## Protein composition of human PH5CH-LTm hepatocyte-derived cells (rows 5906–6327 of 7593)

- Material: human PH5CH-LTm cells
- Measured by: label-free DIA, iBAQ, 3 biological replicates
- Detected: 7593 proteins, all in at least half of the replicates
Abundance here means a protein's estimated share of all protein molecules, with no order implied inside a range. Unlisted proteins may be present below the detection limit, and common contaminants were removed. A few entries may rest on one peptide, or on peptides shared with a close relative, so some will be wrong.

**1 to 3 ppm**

| gene name | description |
| --- | --- |
| ABCA6 | ATP-binding cassette sub-family A member 6 |
| ABCD1 | ATP-binding cassette sub-family D member 1 |
| ABITRAM | Protein Abitram |
| ACP6 | Lysophosphatidic acid phosphatase type 6 |
| AFAP1L2 | Actin filament-associated protein 1-like 2 |
| AKAP9 | A-kinase anchor protein 9 |
| ALDH3B1 | Aldehyde dehydrogenase family 3 member B1 |
| ALDH5A1 | Succinate-semialdehyde dehydrogenase, mitochondrial |
| ALS2 | Alsin |
| AMD1 | S-adenosylmethionine decarboxylase proenzyme |
| AP1S3 | AP-1 complex subunit sigma-3 |
| APBA3 | Amyloid-beta A4 precursor protein-binding family A member 3 |
| ARHGAP31 | Rho GTPase-activating protein 31 |
| ARSB | Arylsulfatase B |
| ATF6 | Cyclic AMP-dependent transcription factor ATF-6 alpha |
| ATG2A | Autophagy-related protein 2 homolog A |
| ATG2B | Autophagy-related protein 2 homolog B |
| ATM | Serine-protein kinase ATM |
| ATP11C | Phospholipid-transporting ATPase IG |
| ATR | Serine/threonine-protein kinase ATR |
| AZI2 | 5-azacytidine-induced protein 2 |
| B3GALT6 | Beta-1,3-galactosyltransferase 6 |
| BAK1 | Bcl-2 homologous antagonist/killer |
| BANP | Protein BANP |
| BAP1 | Ubiquitin carboxyl-terminal hydrolase BAP1 |
| BARD1 | BRCA1-associated RING domain protein 1 |
| BCAS3 | BCAS3 microtubule associated cell migration factor |
| BCL2L2 | Bcl-2-like protein 2 |
| BEND3 | BEN domain-containing protein 3 |
| BIRC2 | Baculoviral IAP repeat-containing protein 2 |
| BLM | RecQ-like DNA helicase BLM |
| BRCA1 | Breast cancer type 1 susceptibility protein |
| BRD1 | Bromodomain-containing protein 1 |
| BTBD2 | BTB/POZ domain-containing protein 2 |
| C2orf69 | Mitochondrial protein C2orf69 |
| C3orf33 | Protein C3orf33 |
| C6orf47 | Uncharacterized protein C6orf47 |
| CACNB3 | Voltage-dependent L-type calcium channel subunit beta-3 |
| CACUL1 | CDK2-associated and cullin domain-containing protein 1 |
| CALCOCO1 | Calcium-binding and coiled-coil domain-containing protein 1 |
| CAPN5 | Calpain-5 |
| CARNMT1 | Carnosine N-methyltransferase |
| CCNL2 | Cyclin-L2 |
| CD40 | Tumor necrosis factor receptor superfamily member 5 |
| CD82 | CD82 antigen |
| CD99 | CD99 antigen |
| CDC37L1 | Hsp90 co-chaperone Cdc37-like 1 |
| CDH6 | Cadherin-6 |
| CDT1 | DNA replication factor Cdt1 |
| CEACAM7 | Cell adhesion molecule CEACAM7 |
| CELF2 | CUGBP Elav-like family member 2 |
| CENPK | Centromere protein K |
| CEP76 | Centrosomal protein of 76 kDa |
| CEP78 | Centrosomal protein of 78 kDa |
| CFAP410 | Cilia- and flagella-associated protein 410 |
| CFAP97 | Cilia- and flagella-associated protein 97 |
| CGAS | Cyclic GMP-AMP synthase |
| CHD3 | Chromodomain-helicase-DNA-binding protein 3 |
| CHPT1 | Cholinephosphotransferase 1 |
| CIBAR1 | CBY1-interacting BAR domain-containing protein 1 |
| CIC | Protein capicua homolog |
| CLASRP | CLK4-associating serine/arginine rich protein |
| COL5A1 | Collagen alpha-1(V) chain |
| COL6A3 | Collagen alpha-3(VI) chain |
| COQ4 | Ubiquinone biosynthesis protein COQ4 homolog, mitochondrial |
| CRADD | Death domain-containing protein CRADD |
| CRLS1 | Cardiolipin synthase (CMP-forming) |
| CRYBG1 | Beta/gamma crystallin domain-containing protein 1 |
| CSNK1G1 | Casein kinase I isoform gamma-1 |
| CTCF | Transcriptional repressor CTCF |
| CTDSP1 | Carboxy-terminal domain RNA polymerase II polypeptide A small phosphatase 1 |
| CYBC1 | Cytochrome b-245 chaperone 1 |
| CYLD | Ubiquitin carboxyl-terminal hydrolase CYLD |
| DCP1B | mRNA-decapping enzyme 1B |
| DCUN1D4 | DCN1-like protein 4 |
| DDX11 | ATP-dependent DNA helicase DDX11 |
| DDX11L8 | Putative ATP-dependent DNA helicase DDX11-like protein 8 |
| DDX31 | ATP-dependent DNA helicase DDX31 |
| DERPC | Decreased expression in renal and prostate cancer protein |
| DGLUCY | D-glutamate cyclase, mitochondrial |
| DHRS13 | Dehydrogenase/reductase SDR family member 13 |
| DHX40 | Probable ATP-dependent RNA helicase DHX40 |
| DLG5 | Disks large homolog 5 |
| DNAJC30 | DnaJ homolog subfamily C member 30, mitochondrial |
| DONSON | Protein downstream neighbor of Son |
| DPF3 | Zinc finger protein DPF3 |
| DVL1 | Segment polarity protein dishevelled homolog DVL-1 |
| DYNC2I2 | Cytoplasmic dynein 2 intermediate chain 2 |
| ELF2 | ETS-related transcription factor Elf-2 |
| ELL2 | RNA polymerase II elongation factor ELL2 |
| ELMO1 | Engulfment and cell motility protein 1 |
| EMSY | BRCA2-interacting transcriptional repressor EMSY |
| EP300 | Histone acetyltransferase p300 |
| EPB41L5 | Band 4.1-like protein 5 |
| EPC1 | Enhancer of polycomb homolog 1 |
| EPPK1 | Epiplakin |
| ERO1B | ERO1-like protein beta |
| ESCO2 | N-acetyltransferase ESCO2 |
| ESPL1 | Separin |
| ESRP2 | Epithelial splicing regulatory protein 2 |
| ETNK1 | Ethanolamine kinase 1 |
| ETV6 | Transcription factor ETV6 |
| F3 | Tissue factor |
| FAM120B | Constitutive coactivator of peroxisome proliferator-activated receptor gamma |
| FAM168A | Protein FAM168A |
| FAM169A | Soluble lamin-associated protein of 75 kDa |
| FAM83G | Protein FAM83G |
| FBRS | Probable fibrosin-1 |
| FBXL19 | F-box/LRR-repeat protein 19 |
| FBXO17 | F-box only protein 17 |
| FBXO38 | F-box only protein 38 |
| FCHSD1 | F-BAR and double SH3 domains protein 1 |
| FCRLB | Fc receptor-like B |
| FERMT3 | Fermitin family homolog 3 |
| FILIP1 | Filamin-A-interacting protein 1 |
| FIZ1 | Flt3-interacting zinc finger protein 1 |
| FLT1 | Vascular endothelial growth factor receptor 1 |
| FLYWCH1 | FLYWCH-type zinc finger-containing protein 1 |
| FOXP1 | Forkhead box protein P1 |
| FOXP4 | Forkhead box protein P4 |
| FRMD4A | FERM domain-containing protein 4A |
| FUT11 | GDP-fucose protein O-fucosyltransferase 4 |
| GALT | Galactose-1-phosphate uridylyltransferase |
| GLI2 | Zinc finger protein GLI2 |
| GNB4 | Guanine nucleotide-binding protein subunit beta-4 |
| GXYLT1 | Glucoside xylosyltransferase 1 |
| H2BC12L | Histone H2B type F-S |
| HDDC3 | Guanosine-3',5'-bis(diphosphate) 3'-pyrophosphohydrolase MESH1 |
| HEATR5B | HEAT repeat-containing protein 5B |
| HMGXB4 | HMG domain-containing protein 4 |
| HNF1B | Hepatocyte nuclear factor 1-beta |
| HOOK2 | Protein Hook homolog 2 |
| ID3 | DNA-binding protein inhibitor ID-3 |
| IFI30 | Gamma-interferon-inducible lysosomal thiol reductase |
| IGSF8 | Immunoglobulin superfamily member 8 |
| IL16 | Pro-interleukin-16 |
| IL1RAP | Interleukin-1 receptor accessory protein |
| IMPACT | Protein IMPACT |
| INIP | SOSS complex subunit C |
| INPP5F | Phosphatidylinositide phosphatase SAC2 |
| INPP5K | Inositol polyphosphate 5-phosphatase K |
| INTS14 | Integrator complex subunit 14 |
| INTS2 | Integrator complex subunit 2 |
| IP6K1 | Inositol hexakisphosphate kinase 1 |
| IPO13 | Importin-13 |
| IRAK4 | Interleukin-1 receptor-associated kinase 4 |
| IREB2 | Iron-responsive element-binding protein 2 |
| IRF2 | Interferon regulatory factor 2 |
| IRF9 | Interferon regulatory factor 9 |
| ISG20 | Interferon-stimulated gene 20 kDa protein |
| ITGA1 | Integrin alpha-1 |
| ITGB5 | Integrin beta-5 |
| ITM2B | Integral membrane protein 2B |
| JADE3 | Protein Jade-3 |
| JCAD | Junctional cadherin 5-associated protein |
| JPH2 | Junctophilin-2 |
| KANSL2 | KAT8 regulatory NSL complex subunit 2 |
| KAT2A | Histone acetyltransferase KAT2A |
| KBTBD6 | Kelch repeat and BTB domain-containing protein 6 |
| KCNMA1 | Calcium-activated potassium channel subunit alpha-1 |
| KCTD10 | BTB/POZ domain-containing adapter for CUL3-mediated RhoA degradation protein 3 |
| KCTD3 | BTB/POZ domain-containing protein KCTD3 |
| KDM5A | Lysine-specific demethylase 5A |
| KHDC4 | KH homology domain-containing protein 4 |
| KIDINS220 | Kinase D-interacting substrate of 220 kDa |
| KIF13A | Kinesin-like protein KIF13A |
| KIF20B | Kinesin-like protein KIF20B |
| KIF21A | Kinesin-like protein KIF21A |
| KLHL11 | Kelch-like protein 11 |
| KLHL12 | Kelch-like protein 12 |
| KLHL18 | Kelch-like protein 18 |
| KLHL9 | Kelch-like protein 9 |
| KMT2A | Histone-lysine N-methyltransferase 2A |
| KRTCAP2 | Dolichyl-diphosphooligosaccharide--protein glycosyltransferase subunit KCP2 |
| KYAT1 | Kynurenine--oxoglutarate transaminase 1 |
| LAPTM4B | Lysosomal-associated transmembrane protein 4B |
| LCAT | Phosphatidylcholine-sterol acyltransferase |
| LCMT2 | tRNA wybutosine-synthesizing protein 4 |
| LDAF1 | Lipid droplet assembly factor 1 |
| LGALS8 | Galectin-8 |
| LHPP | Phospholysine phosphohistidine inorganic pyrophosphate phosphatase |
| LIMK1 | LIM domain kinase 1 |
| LIN9 | Protein lin-9 homolog |
| LPIN1 | Phosphatidate phosphatase LPIN1 |
| LSM11 | U7 snRNA-associated Sm-like protein LSm11 |
| LSR | Lipolysis-stimulated lipoprotein receptor |
| LTN1 | E3 ubiquitin-protein ligase listerin |
| LZTS2 | Leucine zipper putative tumor suppressor 2 |
| MACO1 | Macoilin |
| MAF1 | Repressor of RNA polymerase III transcription MAF1 homolog |
| MAN1B1 | Endoplasmic reticulum mannosyl-oligosaccharide 1,2-alpha-mannosidase |
| MAP3K11 | Mitogen-activated protein kinase kinase kinase 11 |
| MAP4K3 | Mitogen-activated protein kinase kinase kinase kinase 3 |
| MAPK10 | Mitogen-activated protein kinase 10 |
| MAPKAPK3 | MAP kinase-activated protein kinase 3 |
| MCEE | Methylmalonyl-CoA epimerase, mitochondrial |
| MCM8 | DNA helicase MCM8 |
| MED19 | Mediator of RNA polymerase II transcription subunit 19 |
| MED7 | Mediator of RNA polymerase II transcription subunit 7 |
| MFSD1 | Lysosomal dipeptide transporter MFSD1 |
| MGAT4B | Alpha-1,3-mannosyl-glycoprotein 4-beta-N-acetylglucosaminyltransferase B |
| MICA | MHC class I polypeptide-related sequence A |
| MMP24OS | Protein MMP24OS |
| MOCOS | Molybdenum cofactor sulfurase |
| MOSPD1 | Motile sperm domain-containing protein 1 |
| MPDZ | Multiple PDZ domain protein |
| MPLKIP | M-phase-specific PLK1-interacting protein |
| MRC2 | C-type mannose receptor 2 |
| MSL1 | Male-specific lethal 1 homolog |
| MTF2 | Metal-response element-binding transcription factor 2 |
| MTFR1L | Mitochondrial fission regulator 1-like |
| MTMR14 | Phosphatidylinositol-3,5-bisphosphate 3-phosphatase MTMR14 |
| MUL1 | Mitochondrial ubiquitin ligase activator of NFKB 1 |
| MYO19 | Unconventional myosin-XIX |
| NADSYN1 | Glutamine-dependent NAD(+) synthetase |
| NAGLU | Alpha-N-acetylglucosaminidase |
| NARF | Nuclear prelamin A recognition factor |
| NCOA7 | Nuclear receptor coactivator 7 |
| NEK6 | Serine/threonine-protein kinase Nek6 |
| NFXL1 | NF-X1-type zinc finger protein NFXL1 |
| NGRN | Neugrin |
| NHEJ1 | Non-homologous end-joining factor 1 |
| NISCH | Nischarin |
| NKIRAS1 | NF-kappa-B inhibitor-interacting Ras-like protein 1 |
| NKIRAS2 | NF-kappa-B inhibitor-interacting Ras-like protein 2 |
| NPRL3 | GATOR1 complex protein NPRL3 |
| NPTN | Neuroplastin |
| NR2F2 | COUP transcription factor 2 |
| NSUN6 | tRNA (cytosine(72)-C(5))-methyltransferase NSUN6 |
| NSUN7 | Putative methyltransferase NSUN7 |
| NT5C3B | 7-methylguanosine phosphate-specific 5'-nucleotidase |
| OBI1 | ORC ubiquitin ligase 1 |
| OIP5 | Protein Mis18-beta |
| OLFML3 | Olfactomedin-like protein 3 |
| OSBPL1A | Oxysterol-binding protein-related protein 1 |
| PABPC5 | Polyadenylate-binding protein 5 |
| PATZ1 | POZ-, AT hook-, and zinc finger-containing protein 1 |
| PDK2 | [Pyruvate dehydrogenase (acetyl-transferring)] kinase isozyme 2, mitochondrial |
| PDZD8 | PDZ domain-containing protein 8 |
| PEX13 | Peroxisomal membrane protein PEX13 |
| PEX3 | Peroxisomal biogenesis factor 3 |
| PHF1 | PHD finger protein 1 |
| PHF10 | PHD finger protein 10 |
| PIGO | GPI ethanolamine phosphate transferase 3, catalytic subunit |
| PIK3CA | Phosphatidylinositol 4,5-bisphosphate 3-kinase catalytic subunit alpha isoform |
| PISD | Phosphatidylserine decarboxylase proenzyme, mitochondrial |
| PITPNM1 | Membrane-associated phosphatidylinositol transfer protein 1 |
| PLCB4 | 1-phosphatidylinositol 4,5-bisphosphate phosphodiesterase beta-4 |
| PLEKHA3 | Pleckstrin homology domain-containing family A member 3 |
| PLEKHA6 | Pleckstrin homology domain-containing family A member 6 |
| PLEKHF1 | Pleckstrin homology domain-containing family F member 1 |
| PLEKHG3 | Pleckstrin homology domain-containing family G member 3 |
| PLPP2 | Phospholipid phosphatase 2 |
| PNPLA2 | Patatin-like phospholipase domain-containing protein 2 |
| PNPLA4 | Patatin-like phospholipase domain-containing protein 4 |
| POLR3H | DNA-directed RNA polymerase III subunit RPC8 |
| PPP6R2 | Serine/threonine-protein phosphatase 6 regulatory subunit 2 |
| PRKCZ | Protein kinase C zeta type |
| PRKD2 | Serine/threonine-protein kinase D2 |
| PRR14 | Proline-rich protein 14 |
| PRXL2B | Prostamide/prostaglandin F synthase |
| PTEN | Phosphatidylinositol 3,4,5-trisphosphate 3-phosphatase and dual-specificity protein phosphatase PTEN |
| PTER | N-acetyltaurine hydrolase |
| PTOV1 | Prostate tumor-overexpressed gene 1 protein |
| PTPN9 | Tyrosine-protein phosphatase non-receptor type 9 |
| PTPRJ | Receptor-type tyrosine-protein phosphatase eta |
| PUS3 | tRNA pseudouridine(38/39) synthase |
| PXMP2 | Peroxisomal membrane protein 2 |
| QSER1 | Glutamine and serine-rich protein 1 |
| RAB31 | Ras-related protein Rab-31 |
| RABGAP1L | Rab GTPase-activating protein 1-like |
| RAD17 | Cell cycle checkpoint protein RAD17 |
| RBM45 | RNA-binding protein 45 |
| RBSN | Rabenosyn-5 |
| RDH10 | Retinol dehydrogenase 10 |
| REEP3 | Receptor expression-enhancing protein 3 |
| REPIN1 | DNA-binding protein REPIN1 |
| RERE | Arginine-glutamic acid dipeptide repeats protein |
| RFK | Riboflavin kinase |
| RIOK3 | Serine/threonine-protein kinase RIO3 |
| RNASET2 | Ribonuclease T2 |
| RNF115 | E3 ubiquitin-protein ligase RNF115 |
| RNF13 | E3 ubiquitin-protein ligase RNF13 |
| RNF170 | E3 ubiquitin-protein ligase RNF170 |
| RNF185 | E3 ubiquitin-protein ligase RNF185 |
| RNF187 | E3 ubiquitin-protein ligase RNF187 |
| RPUSD4 | Pseudouridylate synthase RPUSD4, mitochondrial |
| RUNX1 | Runt-related transcription factor 1 |
| S1PR3 | Sphingosine 1-phosphate receptor 3 |
| SAMD4A | Protein Smaug homolog 1 |
| SAPCD2 | Suppressor APC domain-containing protein 2 |
| SBF1 | Myotubularin-related protein 5 |
| SCFD2 | Sec1 family domain-containing protein 2 |
| SEC16B | Protein transport protein Sec16B |
| SELENOO | Protein adenylyltransferase SelO, mitochondrial |
| SERPING1 | Plasma protease C1 inhibitor |
| SESN2 | Sestrin-2 |
| SETD4 | SET domain-containing protein 4 |
| SETMAR | Histone-lysine N-methyltransferase SETMAR |
| SFXN2 | Sideroflexin-2 |
| SGMS1 | Phosphatidylcholine:ceramide cholinephosphotransferase 1 |
| SH3D19 | SH3 domain-containing protein 19 |
| SHARPIN | Sharpin |
| SIK3 | Serine/threonine-protein kinase SIK3 |
| SLC16A2 | Monocarboxylate transporter 8 |
| SLC16A7 | Monocarboxylate transporter 2 |
| SLC27A1 | Long-chain fatty acid transport protein 1 |
| SLC2A6 | Solute carrier family 2, facilitated glucose transporter member 6 |
| SLC37A4 | Glucose-6-phosphate exchanger SLC37A4 |
| SLC44A1 | Choline transporter-like protein 1 |
| SLC4A7 | Sodium bicarbonate cotransporter 3 |
| SLC6A6 | Sodium- and chloride-dependent taurine transporter |
| SLFN11 | Schlafen family member 11 |
| SMIM12 | Small integral membrane protein 12 |
| SNTB1 | Beta-1-syntrophin |
| SNX24 | Sorting nexin-24 |
| SP4 | Transcription factor Sp4 |
| SPG7 | Mitochondrial inner membrane m-AAA protease component paraplegin |
| SPOP | Speckle-type POZ protein |
| SPRY4 | Protein sprouty homolog 4 |
| SREK1IP1 | Protein SREK1IP1 |
| SRGN | Serglycin |
| STING1 | Stimulator of interferon genes protein |
| STK35 | Serine/threonine-protein kinase 35 |
| SV2A | Synaptic vesicle glycoprotein 2A |
| SYVN1 | E3 ubiquitin-protein ligase synoviolin |
| TANGO6 | Transport and Golgi organization protein 6 homolog |
| TARBP1 | tRNA (guanosine(18)-2'-O)-methyltransferase TARBP1 |
| TBC1D25 | TBC1 domain family member 25 |
| TCF20 | Transcription factor 20 |
| TCF3 | Transcription factor E2-alpha |
| TDRD7 | Tudor domain-containing protein 7 |
| TDRP | Testis development-related protein |
| TFE3 | Transcription factor E3 |
| TFPI | Tissue factor pathway inhibitor |
| TGFBRAP1 | Transforming growth factor-beta receptor-associated protein 1 |
| THEM4 | Acyl-coenzyme A thioesterase THEM4 |
| TM4SF1 | Transmembrane 4 L6 family member 1 |
| TMED3 | Transmembrane emp24 domain-containing protein 3 |
| TMEM63B | Mechanosensitive cation channel TMEM63B |
| TMEM87A | Transmembrane protein 87A |
| TOR3A | Torsin-3A |
| TPST1 | Protein-tyrosine sulfotransferase 1 |
| TRIM38 | E3 ubiquitin-protein ligase TRIM38 |
| TRIT1 | tRNA dimethylallyltransferase |
| TRRAP | Transformation/transcription domain-associated protein |
| TSEN54 | tRNA-splicing endonuclease subunit Sen54 |
| TSPAN15 | Tetraspanin-15 |
| TSPYL4 | Testis-specific Y-encoded-like protein 4 |
| TTC17 | Tetratricopeptide repeat protein 17 |
| TTF1 | Transcription termination factor 1 |
| TUBGCP6 | Gamma-tubulin complex component 6 |
| TUT7 | Terminal uridylyltransferase 7 |
| TWNK | Twinkle mtDNA helicase |
| TWSG1 | Twisted gastrulation protein homolog 1 |
| UBE2E2 | Ubiquitin-conjugating enzyme E2 E2 |
| UBOX5 | RING finger protein 37 |
| UBP1 | Upstream-binding protein 1 |
| UBR3 | E3 ubiquitin-protein ligase UBR3 |
| ULK1 | Serine/threonine-protein kinase ULK1 |
| USF1 | Upstream stimulatory factor 1 |
| USP22 | Ubiquitin carboxyl-terminal hydrolase 22 |
| USP25 | Ubiquitin carboxyl-terminal hydrolase 25 |
| USP34 | Ubiquitin carboxyl-terminal hydrolase 34 |
| USP40 | Ubiquitin carboxyl-terminal hydrolase 40 |
| USP54 | Ubiquitin carboxyl-terminal hydrolase 54 |
| UTP23 | rRNA-processing protein UTP23 homolog |
| VANGL1 | Vang-like protein 1 |
| VARS2 | Valine--tRNA ligase, mitochondrial |
| WDR59 | GATOR2 complex protein WDR59 |
| WDR73 | Integrator complex assembly factor WDR73 |
| WDR83 | WD repeat domain-containing protein 83 |
| WDR89 | WD repeat-containing protein 89 |
| WIPI1 | WD repeat domain phosphoinositide-interacting protein 1 |
| WRN | Bifunctional 3'-5' exonuclease/ATP-dependent helicase WRN |
| WWP2 | NEDD4-like E3 ubiquitin-protein ligase WWP2 |
| YAE1 | Protein YAE1 homolog |
| YOD1 | Ubiquitin thioesterase OTU1 |
| ZBTB21 | Zinc finger and BTB domain-containing protein 21 |
| ZCCHC17 | Zinc finger CCHC domain-containing protein 17 |
| ZCCHC4 | rRNA N(6)-adenosine-methyltransferase ZCCHC4 |
| ZFC3H1 | Zinc finger C3H1 domain-containing protein |
| ZFYVE1 | Zinc finger FYVE domain-containing protein 1 |
| ZHX3 | Zinc fingers and homeoboxes protein 3 |
| ZNF280C | Zinc finger protein 280C |
| ZNF316 | Zinc finger protein 316 |
| ZNF318 | Zinc finger protein 318 |
| ZNF34 | Zinc finger protein 34 |
| ZNF362 | Zinc finger protein 362 |
| ZNF451 | E3 SUMO-protein ligase ZNF451 |
| ZNF629 | Zinc finger protein 629 |
| ZNF787 | Zinc finger protein 787 |
| ZNF92 | Zinc finger protein 92 |

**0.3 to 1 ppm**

| gene name | description |
| --- | --- |
| ACSS1 | Acetyl-coenzyme A synthetase 2-like, mitochondrial |
| AFM | Afamin |
| APAF1 | Apoptotic protease-activating factor 1 |
| ARID4B | AT-rich interactive domain-containing protein 4B |
| ATG4A | Cysteine protease ATG4A |
| CFI | Complement factor I |
| DLG2 | Disks large homolog 2 |
| EPM2A | Laforin, isoform 9 |
| GDPD1 | Lysophospholipase D GDPD1 |
| HLA-E | HLA class I histocompatibility antigen, alpha chain E |
| ILRUN | Protein ILRUN |
| KAT6A | Histone acetyltransferase KAT6A |
| MAP3K4 | Mitogen-activated protein kinase kinase kinase 4 |
| P4HTM | Transmembrane prolyl 4-hydroxylase |
| PLA2G4A | Cytosolic phospholipase A2 |
| PLCB1 | 1-phosphatidylinositol 4,5-bisphosphate phosphodiesterase beta-1 |
| PTPRG | Receptor-type tyrosine-protein phosphatase gamma |
| RAB3IL1 | Guanine nucleotide exchange factor for Rab-3A |
| RAB3IP | Rab-3A-interacting protein |
| RSAD1 | Radical S-adenosyl methionine domain-containing protein 1, mitochondrial |
| SEMA4C | Semaphorin-4C |
| SLC38A10 | Solute carrier family 38 member 10 |
| SNX13 | Sorting nexin-13 |
| SUPT20H | Transcription factor SPT20 homolog |
| TM7SF2 | Delta(14)-sterol reductase TM7SF2 |
| TNRC6B | Trinucleotide repeat-containing gene 6B protein |
| TXNL4A | Thioredoxin-like protein 4A |
| TYSND1 | Peroxisomal leader peptide-processing protease |
| ZNF106 | Zinc finger protein 106 |